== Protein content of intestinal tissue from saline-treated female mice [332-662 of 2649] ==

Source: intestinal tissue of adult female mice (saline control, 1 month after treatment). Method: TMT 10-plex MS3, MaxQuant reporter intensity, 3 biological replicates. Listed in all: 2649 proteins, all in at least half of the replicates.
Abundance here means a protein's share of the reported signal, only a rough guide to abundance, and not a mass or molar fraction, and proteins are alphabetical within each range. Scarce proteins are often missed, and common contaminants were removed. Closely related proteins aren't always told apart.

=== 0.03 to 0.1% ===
gene_name	description
Acad9	Complex I assembly factor ACAD9, mitochondrial
Acadm	Medium-chain specific acyl-CoA dehydrogenase, mitochondrial
Acat1	Acetyl-CoA acetyltransferase, mitochondrial
Ace2	Angiotensin-converting enzyme 2
Actr2	Actin-related protein 2
Actr3	Actin-related protein 3
Ahcyl2	Putative adenosylhomocysteinase 3
Aifm1	Apoptosis-inducing factor 1, mitochondrial
Aldh1b1	Aldehyde dehydrogenase X, mitochondrial
Aldh4a1	Delta-1-pyrroline-5-carboxylate dehydrogenase, mitochondrial
Aldh5a1	Succinate-semialdehyde dehydrogenase, mitochondrial
Aldh6a1	Methylmalonate-semialdehyde/malonate-semialdehyde dehydrogenase [acylating], mitochondrial
Aldh7a1	Alpha-aminoadipic semialdehyde dehydrogenase
Anxa13	Annexin A13
Anxa4	Annexin A4
Ap1b1	AP-1 complex subunit beta-1
Apmap	Adipocyte plasma membrane-associated protein
Apob	Apolipoprotein B-100
Arpc1b	Actin-related protein 2/3 complex subunit 1B
Arpc4	Actin-related protein 2/3 complex subunit 4
Arpc5	Actin-related protein 2/3 complex subunit 5
Asah1	Acid ceramidase
Asah2	Neutral ceramidase
Atp2a2	Sarcoplasmic/endoplasmic reticulum calcium ATPase 2
Bsg	Basigin
Ca2	Carbonic anhydrase 2
Ca3	Carbonic anhydrase 3
Capza1	F-actin-capping protein subunit alpha-1
Casp3	Caspase-3
Cav1	Caveolin-1
Cd82	CD82 antigen
Cda	Cytidine deaminase
Cdc42	Cell division control protein 42 homolog
Ces2a	Pyrethroid hydrolase Ces2a
Ces2g	Carboxylic ester hydrolase
Chdh	Choline dehydrogenase, mitochondrial
Cisd1	CDGSH iron-sulfur domain-containing protein 1
Cmbl	Carboxymethylenebutenolidase homolog
Comt	Catechol O-methyltransferase
Copg1	Coatomer subunit gamma-1
Cox5b	Cytochrome c oxidase subunit 5B, mitochondrial
Cpa2	Carboxypeptidase A2
Cpped1	Serine/threonine-protein phosphatase CPPED1
Cryl1	Lambda-crystallin homolog
Ctsd	Cathepsin D
Ctsz	Cathepsin Z
Cyb5a	Cytochrome b5
Cyb5b	Cytochrome b5 type B
Cyp2d26	Cytochrome P450 2D26
Cyp3a13	Cytochrome P450 3A13
Dbi	Acyl-CoA-binding protein
Ddah2	Putative hydrolase DDAH2
Ddc	Aromatic-L-amino-acid decarboxylase
Ddost	Dolichyl-diphosphooligosaccharide--protein glycosyltransferase 48 kDa subunit
Ddx5	Probable ATP-dependent RNA helicase DDX5
Dlat	Dihydrolipoyllysine-residue acetyltransferase component of pyruvate dehydrogenase complex, mitochondrial
Dlst	Dihydrolipoyllysine-residue succinyltransferase component of 2-oxoglutarate dehydrogenase complex, mitochondrial
Dnaja1	DnaJ homolog subfamily A member 1
Dnpep	Aspartyl aminopeptidase
Dpysl2	Dihydropyrimidinase-related protein 2
Dstn	Destrin
Dync1h1	Cytoplasmic dynein 1 heavy chain 1
Ech1	Delta(3,5)-Delta(2,4)-dienoyl-CoA isomerase, mitochondrial
Echs1	Enoyl-CoA hydratase, mitochondrial
Eci1	Enoyl-CoA delta isomerase 1, mitochondrial
Efhd2	EF-hand domain-containing protein D2
Eif3i	Eukaryotic translation initiation factor 3 subunit I
Epcam	Epithelial cell adhesion molecule
Ephx2	Bifunctional epoxide hydrolase 2
Epx	Eosinophil peroxidase
Erlin2	Erlin-2
Erp27	Endoplasmic reticulum resident protein 27
Etfb	Electron transfer flavoprotein subunit beta
Etfdh	Electron transfer flavoprotein-ubiquinone oxidoreductase, mitochondrial
Fam3c	Protein FAM3C
Fgb	Fibrinogen beta chain
Fhl1	Four and a half LIM domains protein 1
Gc	Vitamin D-binding protein
Gdpd1	Lysophospholipase D GDPD1
Gmppa	Mannose-1-phosphate guanylyltransferase regulatory subunit alpha
Gng12	Guanine nucleotide-binding protein G(I)/G(S)/G(O) subunit gamma-12
Gnpda1	Glucosamine-6-phosphate deaminase 1
Gpa33	Cell surface A33 antigen
Gsn	Gelsolin
H2-D1/H2-L	H-2 class I histocompatibility antigen, D-B alpha chain
Hars1	Histidine--tRNA ligase, cytoplasmic
Heph	Hephaestin
Hexb	Beta-hexosaminidase subunit beta
Hmgcl	Hydroxymethylglutaryl-CoA lyase, mitochondrial
Hnrnpc	Heterogeneous nuclear ribonucleoproteins C1/C2
Hnrnpu	Heterogeneous nuclear ribonucleoprotein U
Hspe1	10 kDa heat shock protein, mitochondrial
Iars2	Isoleucine--tRNA ligase, mitochondrial
Ide	Insulin-degrading enzyme
Idh2	Isocitrate dehydrogenase [NADP], mitochondrial
Ighg2b	Immunoglobulin heavy constant gamma 2B
Ighm	Immunoglobulin heavy constant mu
Igkc	Immunoglobulin kappa constant
Iqgap2	Ras GTPase-activating-like protein IQGAP2
Itgb4	Integrin beta-4
Kars1	Lysine--tRNA ligase
Lamb1	Laminin subunit beta-1
Lgals3	Galectin-3
Lman2	Vesicular integral-membrane protein VIP36
Lmnb1	Lamin-B1
Lrp1	Prolow-density lipoprotein receptor-related protein 1
Lypd8l	EP1
Man2a1	Alpha-mannosidase 2
Manf	Mesencephalic astrocyte-derived neurotrophic factor
Me1	NADP-dependent malic enzyme
Mep1b	Meprin A subunit beta
Mgam2-ps	Sucrase-isomaltase, intestinal
Mlec	Malectin
Msra	Mitochondrial peptide methionine sulfoxide reductase
Mtch2	Mitochondrial carrier homolog 2
Muc13	Mucin-13
Naxe	NAD(P)H-hydrate epimerase
Ndufa4	Cytochrome c oxidase subunit NDUFA4
Ndufv1	NADH dehydrogenase [ubiquinone] flavoprotein 1, mitochondrial
Nit2	Omega-amidase NIT2
Nomo1	BOS complex subunit NOMO1
Npm1	Nucleophosmin
Nptn	Neuroplastin
Nudc	Nuclear migration protein nudC
Pacsin2	Protein kinase C and casein kinase substrate in neurons protein 2
Papss2	Bifunctional 3'-phosphoadenosine 5'-phosphosulfate synthase 2
Pcbd1	Pterin-4-alpha-carbinolamine dehydratase
Pdia6	Protein disulfide-isomerase A6
Pebp1	Phosphatidylethanolamine-binding protein 1
Pgd	6-phosphogluconate dehydrogenase, decarboxylating
Pgm5	Phosphoglucomutase-like protein 5
Pgp	Glycerol-3-phosphate phosphatase
Phb2	Prohibitin-2
Pitrm1	Presequence protease, mitochondrial
Plcd1	1-phosphatidylinositol 4,5-bisphosphate phosphodiesterase delta-1
Plec	Plectin
Pnliprp2	Pancreatic lipase-related protein 2
Pnp2	Purine nucleoside phosphorylase
Pon3	Serum paraoxonase/lactonase 3
Ppp1cb	Serine/threonine-protein phosphatase PP1-beta catalytic subunit
Ppp2ca	Serine/threonine-protein phosphatase 2A catalytic subunit alpha isoform
Ppp5c	Serine/threonine-protein phosphatase 5
Ppt1	Palmitoyl-protein thioesterase 1
Prdx3	Thioredoxin-dependent peroxide reductase, mitochondrial
Prdx4	Peroxiredoxin-4
Prdx6	Peroxiredoxin-6
Prpf19	Pre-mRNA-processing factor 19
Psma2	Proteasome subunit alpha type-2
Psmb1	Proteasome subunit beta type-1
Psmb3	Proteasome subunit beta type-3
Psmb4	Proteasome subunit beta type-4
Psmb5	Proteasome subunit beta type-5
Psmb6	Proteasome subunit beta type-6
Psmb7	Proteasome subunit beta type-7
Psmb9	Proteasome subunit beta type-9
Psmd2	26S proteasome non-ATPase regulatory subunit 2
Pycr3	Pyrroline-5-carboxylate reductase 3
Qdpr	Dihydropteridine reductase
Rab5c	Ras-related protein Rab-5C
Rab6a/Rab6b	Ras-related protein Rab-6A
Rab7a	Ras-related protein Rab-7a
Rack1	Small ribosomal subunit protein RACK1
Rad23a	UV excision repair protein RAD23 homolog A
Rap1b	Ras-related protein Rap-1b
Rnpep	Aminopeptidase B
Rpl10a	Large ribosomal subunit protein uL1
Rpl18a	Large ribosomal subunit protein eL20
Rpl3	Large ribosomal subunit protein uL3
Rpl35a	Large ribosomal subunit protein eL33
Rplp0	Large ribosomal subunit protein uL10
Rps2	Small ribosomal subunit protein uS5
Rps9	Small ribosomal subunit protein uS4
Sec24d	SEC24 homolog D, COPII coat complex component
Sec31a	Protein transport protein Sec31A
Serpina1a/Serpina1c	Alpha-1-antitrypsin 1-1
Serpina1b	Alpha-1-antitrypsin 1-2
Serpina3k	Serine protease inhibitor A3K
Sf3b3	Splicing factor 3B subunit 3
Slc15a1	Solute carrier family 15 member 1
Slc25a1	Tricarboxylate transport protein, mitochondrial
Slc25a3	Solute carrier family 25 member 3
Slc33a1	Acetyl-coenzyme A transporter 1
Slc3a1	Amino acid transporter heavy chain SLC3A1
Slc5a1	Sodium/glucose cotransporter 1
Snrnp70	U1 small nuclear ribonucleoprotein 70 kDa
Snrpd2	Small nuclear ribonucleoprotein Sm D2
Snrpd3	Small nuclear ribonucleoprotein Sm D3
Sult1d1	Sulfotransferase 1 family member D1
Syncrip	Heterogeneous nuclear ribonucleoprotein Q
Sypl1	Synaptophysin-like protein 1
Tars1	Threonine--tRNA ligase 1, cytoplasmic
Tgfbi	Transforming growth factor-beta-induced protein ig-h3
Tgm2	Protein-glutamine gamma-glutamyltransferase 2
Thop1	Thimet oligopeptidase
Tln1	Talin-1
Tnc	Tenascin
Tpm2	Tropomyosin 2, beta
Tpm4	Tropomyosin alpha-4 chain
Ttc38	Tetratricopeptide repeat protein 38
Ttn	Titin
Ttr	Transthyretin
Tuba1c	Tubulin alpha-1C chain
Txndc5	Thioredoxin domain-containing protein 5
Txnl1	Thioredoxin-like protein 1
Uggt1	UDP-glucose:glycoprotein glucosyltransferase 1
Upp1	Uridine phosphorylase 1
Vdac3	Non-selective voltage-gated ion channel VDAC3
Vwa5a	von Willebrand factor A domain-containing protein 5A
Ywhag	14-3-3 protein gamma
Zg16	Zymogen granule membrane protein 16

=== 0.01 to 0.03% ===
symbol	protein_name
Abhd14b	Putative protein-lysine deacylase ABHD14B
Acadvl	Very long-chain specific acyl-CoA dehydrogenase, mitochondrial
Acnat1/Acnat2	Acyl-coenzyme A amino acid N-acyltransferase 1
Aco1	Cytoplasmic aconitate hydratase
Acsl5	Long-chain-fatty-acid--CoA ligase 5
Actl6a	Actin-like protein 6A
Acy3	N-acyl-aromatic-L-amino acid amidohydrolase (carboxylate-forming)
Adgrg7	Adhesion G-protein coupled receptor G7
Aimp1	Aminoacyl tRNA synthase complex-interacting multifunctional protein 1
Akr1c19	Aldo-keto reductase family 1, member C19
Akr7a2	Aflatoxin B1 aldehyde reductase member 2
Aldh1l2	Mitochondrial 10-formyltetrahydrofolate dehydrogenase
Apex1	DNA repair nuclease/redox regulator APEX1
Apoa1	Apolipoprotein A-I
Arl8a	ADP-ribosylation factor-like protein 8A
Asns	Asparagine synthetase [glutamine-hydrolyzing]
Atp5f1b	ATP synthase F(1) complex catalytic subunit beta, mitochondrial
Bcat2	Branched-chain-amino-acid aminotransferase, mitochondrial
C1qbp	Complement component 1 Q subcomponent-binding protein, mitochondrial
Casp7	Caspase-7
Cisd2	CDGSH iron-sulfur domain-containing protein 2
Coq9	Ubiquinone biosynthesis protein COQ9, mitochondrial
Cox7c	Cytochrome c oxidase subunit 7C, mitochondrial
Cpox	Oxygen-dependent coproporphyrinogen-III oxidase, mitochondrial
Csrp1	Cysteine and glycine-rich protein 1
Ctsb	Cathepsin B
Cyp2b10	Cytochrome P450 2B10
Dsp	Desmoplakin
Eea1	Early endosome antigen 1
Eif2s3x/Eif2s3y	Eukaryotic translation initiation factor 2 subunit 3, X-linked
Eif5a/Eif5a2	Eukaryotic translation initiation factor 5A-1
Eif6	Eukaryotic translation initiation factor 6
Entpd1	Ectonucleoside triphosphate diphosphohydrolase 1
Esd	S-formylglutathione hydrolase
Etf1	Eukaryotic peptide chain release factor subunit 1
Fbp1	Fructose-1,6-bisphosphatase 1
Fuom	Fucose mutarotase
Gdi1	Rab GDP dissociation inhibitor alpha
Gfpt1	Glutamine--fructose-6-phosphate aminotransferase [isomerizing] 1
Ggh	Gamma-glutamyl hydrolase
Glg1	Golgi apparatus protein 1
Gphn	Gephyrin
Grhpr	Glyoxylate reductase/hydroxypyruvate reductase
Gsdmd	Gasdermin-D
Gstm3	Glutathione S-transferase Mu 3
Gstm5	Glutathione S-transferase Mu 5
Gzmb	Granzyme B(G,H)
H2-Aa	H-2 class II histocompatibility antigen, A-U alpha chain
Hk1	Hexokinase-1
Hkdc1	Hexokinase HKDC1
Hnrnpul2	Heterogeneous nuclear ribonucleoprotein U-like protein 2
Hsd17b11	Estradiol 17-beta-dehydrogenase 11
Hsp90b1	Endoplasmin
Hspa4	Heat shock 70 kDa protein 4
Ighg1	Ig gamma-1 chain C region secreted form
Ighv1-31	Ig heavy chain V region AC38 205.12
Isoc1	Isochorismatase domain-containing protein 1
Isyna1	Inositol-3-phosphate synthase 1
Itga1	Integrin alpha-1
Itga3	Integrin alpha-3
Krt18	Keratin, type I cytoskeletal 18
Krt7	Keratin, type II cytoskeletal 7
Lamp1	Lysosome-associated membrane glycoprotein 1
Lgals3bp	Galectin-3-binding protein
Lxn	Latexin
Mapk1	Mitogen-activated protein kinase 1
Mcam	Cell surface glycoprotein MUC18
Mogs	Mannosyl-oligosaccharide glucosidase
Myo6	Unconventional myosin-VI
Myo7b	Unconventional myosin-VIIb
Myof	Myoferlin
Naaladl1	Aminopeptidase NAALADL1
Naga	Alpha-N-acetylgalactosaminidase
Ncl	Nucleolin
Ndufb10	NADH dehydrogenase [ubiquinone] 1 beta subcomplex subunit 10
Ndufs2	NADH dehydrogenase [ubiquinone] iron-sulfur protein 2, mitochondrial
Ndufs3	NADH dehydrogenase [ubiquinone] iron-sulfur protein 3, mitochondrial
Ndufv2	NADH dehydrogenase [ubiquinone] flavoprotein 2, mitochondrial
Nln	Neurolysin, mitochondrial
Nup210	Nuclear pore membrane glycoprotein 210
Nutf2	Nuclear transport factor 2
Pcca	Propionyl-CoA carboxylase alpha chain, mitochondrial
Pcmt1	Protein-L-isoaspartate(D-aspartate) O-methyltransferase
Pfkp	ATP-dependent 6-phosphofructokinase, platelet type
Pgm3	Phosphoacetylglucosamine mutase
Phb1	Prohibitin 1
Plbd1	Phospholipase B-like 1
Plg	Plasminogen
Plgrkt	Plasminogen receptor (KT)
Ppp6c	Serine/threonine-protein phosphatase 6 catalytic subunit
Prmt1	Protein arginine N-methyltransferase 1
Prss3	trypsin
Prxl2a	Peroxiredoxin-like 2A
Psmc2	26S proteasome regulatory subunit 7
Psmc3	26S proteasome regulatory subunit 6A
Psmc4	26S proteasome regulatory subunit 6B
Psmc5	26S proteasome regulatory subunit 8
Psmd1	26S proteasome non-ATPase regulatory subunit 1
Ptges3	Prostaglandin E synthase 3
Ptgr2	Prostaglandin reductase 2
Rab18	Ras-related protein Rab-18
Rad23b	UV excision repair protein RAD23 homolog B
Rpl6	Large ribosomal subunit protein eL6
Rpn1	Dolichyl-diphosphooligosaccharide--protein glycosyltransferase subunit 1
Rps14	Small ribosomal subunit protein uS11
Rps15a	Small ribosomal subunit protein uS8
Rrbp1	Ribosome-binding protein 1
Scp2	Sterol carrier protein 2
Sec23a	Protein transport protein Sec23A
Snrpn/Snrpb	Small nuclear ribonucleoprotein-associated protein N
St14	Suppressor of tumorigenicity 14 protein homolog
Sub1	Activated RNA polymerase II transcriptional coactivator p15
Top2b	DNA topoisomerase 2-beta
Tpp2	Tripeptidyl-peptidase 2
Txndc17	Thioredoxin domain-containing protein 17
Ube2d2/Ube2d2b/Ube2d3	Ubiquitin-conjugating enzyme E2 D2
Ugdh	UDP-glucose 6-dehydrogenase
Ugt2b34	UDP-glucuronosyltransferase
Ush1c	Harmonin
Usp7	Ubiquitin carboxyl-terminal hydrolase 7
Zmpste24	CAAX prenyl protease 1 homolog